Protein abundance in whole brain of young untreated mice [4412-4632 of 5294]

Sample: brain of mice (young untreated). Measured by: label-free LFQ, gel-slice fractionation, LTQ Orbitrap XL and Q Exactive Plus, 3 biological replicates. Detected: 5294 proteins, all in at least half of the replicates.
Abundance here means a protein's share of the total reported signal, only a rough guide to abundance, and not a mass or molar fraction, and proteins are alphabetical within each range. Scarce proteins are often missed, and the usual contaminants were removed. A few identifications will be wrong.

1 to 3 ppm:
Gene name	Description
2410002F23Rik	RIKEN cDNA 2410002F23 gene
Abcc8	ATP-binding cassette sub-family C member 8
Abcd2	ATP-binding cassette sub-family D member 2
Abhd3	Phospholipase ABHD3
Ankh	Mineralization regulator ANKH
Ano10	Anoctamin-10
Apool	MICOS complex subunit Mic27
Arl6ip1	ADP-ribosylation factor-like protein 6-interacting protein 1
Armcx3	Armadillo repeat-containing X-linked protein 3
B3gat3	Galactosylgalactosylxylosylprotein 3-beta-glucuronosyltransferase 3
Bag2	BAG family molecular chaperone regulator 2
Bet1	BET1 homolog
Bet1l	BET1-like protein
Bicd1	Protein bicaudal D homolog 1
Bod1l	Biorientation of chromosomes in cell division protein 1-like 1
Btaf1	B-TFIID TATA-box binding protein associated factor 1
C1qtnf4	Complement C1q tumor necrosis factor-related protein 4
C9orf72	Guanine nucleotide exchange factor C9orf72 homolog
Camk2n1	Calcium/calmodulin-dependent protein kinase II inhibitor 1
Castor2	Cytosolic arginine sensor for mTORC1 subunit 2
Cbx5	Chromobox protein homolog 5
Ccdc150	Coiled-coil domain-containing protein 150
Ccdc43	Coiled-coil domain-containing protein 43
Cd99l2	CD99 antigen-like protein 2
Cdc34	Ubiquitin-conjugating enzyme E2 R1
Cdh6	Cadherin-6
Chtop	Chromatin target of PRMT1 protein
Ciao2a	Cytosolic iron-sulfur assembly component 2A
Cnn1	Calponin-1
Cobll1	Cordon-bleu protein-like 1
Cog6	Conserved oligomeric Golgi complex subunit 6
Commd8	COMM domain-containing protein 8
Cox20	Cytochrome c oxidase assembly protein COX20, mitochondrial
Cpm	Carboxypeptidase M
Cpne3	Copine-3
Cr1l	Complement component receptor 1-like protein
Crebbp	Histone lysine acetyltransferase CREBBP
Crot	Peroxisomal carnitine O-octanoyltransferase
Crppa	D-ribitol-5-phosphate cytidylyltransferase
Ctdp1	RNA polymerase II subunit A C-terminal domain phosphatase
Custos	Protein CUSTOS
Dcun1d2	DCN1-like protein 2
Dda1	DET1- and DDB1-associated protein 1
Dennd1a	DENN domain-containing protein 1A
Dhfr	Dihydrofolate reductase
Dhx36	ATP-dependent DNA/RNA helicase DHX36
Dhx9	ATP-dependent RNA helicase A
Dido1	Death-inducer obliterator 1
Dkk3	Dickkopf-related protein 3
Dnajc24	DnaJ homolog subfamily C member 24
Dpy19l1	Protein C-mannosyl-transferase DPY19L1
Dpy19l3	Protein C-mannosyl-transferase DPY19L3
Ears2	Nondiscriminating glutamyl-tRNA synthetase EARS2, mitochondrial
Eef1akmt2	EEF1A lysine methyltransferase 2
Efnb1	Ephrin-B1
Entpd1	Ectonucleoside triphosphate diphosphohydrolase 1
Erap1	Endoplasmic reticulum aminopeptidase 1
Ergic2	Endoplasmic reticulum-Golgi intermediate compartment protein 2
Fam3c	Protein FAM3C
Fam98c	Family with sequence similarity 98, member C
Fbxl15	F-box/LRR-repeat protein 15
Fig4	Polyphosphoinositide phosphatase
Flrt3	Leucine-rich repeat transmembrane protein FLRT3
Fmc1	Protein FMC1 homolog
Gale	UDP-glucose 4-epimerase
Gatc	Glutamyl-tRNA(Gln) amidotransferase subunit C, mitochondrial
Gbp2	Guanylate-binding protein 2
Gca	Grancalcin
Gfm2	Ribosome-releasing factor 2, mitochondrial
Ggt1	Glutathione hydrolase 1 proenzyme
Gh1	Somatotropin
Gna14	Guanine nucleotide-binding protein subunit alpha-14
Golph3	Golgi phosphoprotein 3
Gopc	Golgi-associated PDZ and coiled-coil motif-containing protein
Gpld1	Phosphatidylinositol-glycan-specific phospholipase D
Gprasp1	G-protein coupled receptor-associated sorting protein 1
Gpx3	Glutathione peroxidase 3
Grsf1	G-rich sequence factor 1
Gtf2a2	Transcription initiation factor IIA subunit 2
Hccs	Holocytochrome c-type synthase
Hmgn5	High mobility group nucleosome-binding domain-containing protein 5
Ids	Iduronate 2-sulfatase
Inpp4b	Type II inositol 3,4-bisphosphate 4-phosphatase
Ints3	Integrator complex subunit 3
Itih2	Inter-alpha-trypsin inhibitor heavy chain H2
Jam3	Junctional adhesion molecule C
Lama1	Laminin subunit alpha-1
Larp6	La-related protein 6
Larp7	La-related protein 7
Lingo3	Leucine-rich repeat and immunoglobulin-like domain-containing nogo receptor-interacting protein 3
Lipe	Hormone-sensitive lipase
Lmbrd1	Lysosomal cobalamin transport escort protein LMBD1
Lpp	Lipoma-preferred partner homolog
Lrrc73	Leucine-rich repeat-containing protein 73
Lrrc8d	Volume-regulated anion channel subunit LRRC8D
Lrrfip1	Leucine-rich repeat flightless-interacting protein 1
Lrrtm3	Leucine-rich repeat transmembrane neuronal protein 3
Luc7l	Putative RNA-binding protein Luc7-like 1
Luc7l2	Putative RNA-binding protein Luc7-like 2
Map4k4	Mitogen-activated protein kinase kinase kinase kinase 4
Mgrn1	E3 ubiquitin-protein ligase MGRN1
Mical1	[F-actin]-monooxygenase MICAL1
Micos10	MICOS complex subunit Mic10
Mllt11	Protein AF1q
Mrpl16	Large ribosomal subunit protein uL16m
Mrpl19	Large ribosomal subunit protein bL19m
Mrpl21	Large ribosomal subunit protein bL21m
Mrpl33	Large ribosomal subunit protein bL33m
Mrpl39	Large ribosomal subunit protein mL39
Mrps10	Small ribosomal subunit protein uS10m
Mrps11	Small ribosomal subunit protein uS11m
Mrps15	Small ribosomal subunit protein uS15m
Mrps33	Small ribosomal subunit protein mS33
Msh2	DNA mismatch repair protein Msh2
Msi2	RNA-binding protein Musashi homolog 2
Mvb12b	Multivesicular body subunit 12B
Mvk	Mevalonate kinase
Myl9	Myosin regulatory light polypeptide 9
Ndufaf7	Protein arginine methyltransferase NDUFAF7, mitochondrial
Nelfb	Negative elongation factor B
Nova1	RNA-binding protein Nova-1
Npepl1	Probable aminopeptidase NPEPL1
Ntpcr	Cancer-related nucleoside-triphosphatase homolog
Nudt4	Diphosphoinositol polyphosphate phosphohydrolase 2
Nup153	Nuclear pore complex protein Nup153
Nup214	Nuclear pore complex protein Nup214
Nup54	Nuclear pore complex protein Nup54
Nwd2	NACHT and WD repeat domain-containing protein 2
Osbpl11	Oxysterol-binding protein-related protein 11
P33monox	Putative monooxygenase p33MONOX
Pcdhga11	Protocadherin gamma A11
Pcdhgc3	Protocadherin gamma-C3
Pde1c	Dual specificity calcium/calmodulin-dependent 3',5'-cyclic nucleotide phosphodiesterase 1C
Pdyn	Proenkephalin-B
Pelo	Protein pelota homolog
Penk	Proenkephalin-A
Pex5	Peroxisomal targeting signal 1 receptor
Phactr4	Phosphatase and actin regulator 4
Phka2	Phosphorylase b kinase regulatory subunit alpha, liver isoform
Phlpp2	PH domain leucine-rich repeat-containing protein phosphatase 2
Pih1d1	PIH1 domain-containing protein 1
Plekho2	Pleckstrin homology domain-containing family O member 2
Plgrkt	Plasminogen receptor (KT)
Plxna3	Plexin-A3
Pmvk	Phosphomevalonate kinase
Pnn	Pinin
Podxl	Podocalyxin
Pofut1	GDP-fucose protein O-fucosyltransferase 1
Pold1	DNA polymerase delta catalytic subunit
Ppcdc	Phosphopantothenoylcysteine decarboxylase
Ppcs	Phosphopantothenate--cysteine ligase
Ppp2ca	Serine/threonine-protein phosphatase 2A catalytic subunit alpha isoform
Ppp4c	Serine/threonine-protein phosphatase 4 catalytic subunit
Prickle2	Prickle-like protein 2
Prmt7	Protein arginine N-methyltransferase 7
Prom1	Prominin-1
Prpf31	U4/U6 small nuclear ribonucleoprotein Prp31
Ptprg	Receptor-type tyrosine-protein phosphatase gamma
Purg	Purine-rich element-binding protein gamma
Pxn	Paxillin
Q8K207	Uncharacterized protein C1orf21 homolog
Q9CYS6	Uncharacterized protein C2orf72 homolog
Rab28	Ras-related protein Rab-28
Rab2b	Ras-related protein Rab-2B
Rbmxl1	RNA binding motif protein, X-linked-like-1
Rhot2	Mitochondrial Rho GTPase 2
Rnf114	E3 ubiquitin-protein ligase RNF114
Rpa2	Replication protein A 32 kDa subunit
Rtl8b	CAAX box 1 homolog A (Human)
Scaf8	SR-related and CTD-associated factor 8
Sco2	Protein SCO2 homolog, mitochondrial
Sdhd	Succinate dehydrogenase [ubiquinone] cytochrome b small subunit, mitochondrial
Sec11a	Signal peptidase complex catalytic subunit SEC11A
Sec14l1	SEC14-like protein 1
Selenow	Selenoprotein W
Sepsecs	O-phosphoseryl-tRNA(Sec) selenium transferase
Serpinb9	Leukocyte elastase inhibitor
Sigmar1	Sigma non-opioid intracellular receptor 1
Sike1	Suppressor of IKBKE 1
Slc25a10	Mitochondrial dicarboxylate carrier
Slc7a2	Cationic amino acid transporter 2
Smpdl3b	Acid sphingomyelinase-like phosphodiesterase 3b
Snx13	Sorting nexin-13
Sparc	SPARC
Spg7	Mitochondrial inner membrane m-AAA protease component paraplegin
Stag2	Cohesin subunit SA-2
Stambp	STAM-binding protein
Stard7	StAR-related lipid transfer protein 7, mitochondrial
Stat2	Signal transducer and activator of transcription 2
Tatdn1	Deoxyribonuclease TATDN1
Tbc1d22a	TBC1 domain family member 22A
Tbc1d23	TBC1 domain family member 23
Tbcel	Tubulin-specific chaperone cofactor E-like protein
Tcaf1	TRPM8 channel-associated factor 1
Tceal1	Transcription elongation factor A protein-like 1
Tdrp	Testis development-related protein
Tfip11	Tuftelin-interacting protein 11
Thada	tRNA (32-2'-O)-methyltransferase regulator THADA
Thg1l	Probable tRNA(His) guanylyltransferase
Tmem178b	Transmembrane protein 178B
Tmem214	Transmembrane protein 214
Tmem240	Transmembrane protein 240
Tomm40	Mitochondrial import receptor subunit TOM40 homolog
Tp53bp2	Apoptosis-stimulating of p53 protein 2
Tsc22d4	TSC22 domain family protein 4
Tspan9	Tetraspanin-9
Tubgcp6	Gamma-tubulin complex component 6
Ubxn2a	UBX domain-containing protein 2A
Ubxn4	UBX domain-containing protein 4
Ulk2	Serine/threonine-protein kinase ULK2
Vcpkmt	Protein N-lysine methyltransferase METTL21D
Vps9d1	VPS9 domain-containing protein 1
Wars2	Tryptophan--tRNA ligase, mitochondrial
Wasf2	Actin-binding protein WASF2
Wdr18	WD repeat-containing protein 18
Wwp1	NEDD4-like E3 ubiquitin-protein ligase WWP1
Yipf5	Protein YIPF5
Ypel5	Protein yippee-like 5
Yrdc	Threonylcarbamoyl-AMP synthase
Zmpste24	CAAX prenyl protease 1 homolog
Zpr1	Zinc finger protein ZPR1